## PF3D7_0824900 (Uncharacterized protein), Plasmodium falciparum

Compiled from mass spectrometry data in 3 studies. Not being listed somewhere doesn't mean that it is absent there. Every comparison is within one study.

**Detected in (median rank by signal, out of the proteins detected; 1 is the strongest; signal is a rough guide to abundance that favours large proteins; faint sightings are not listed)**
- cultured cells [no. 2000 of 3800 (2 studies, 1300 to 2700)]
- asexual blood stage (Plasmodium falciparum with Homo sapiens) [no. 3000 of 5900 (1 study)]
- gametocytes [no. 2600 of 4300 (1 study)]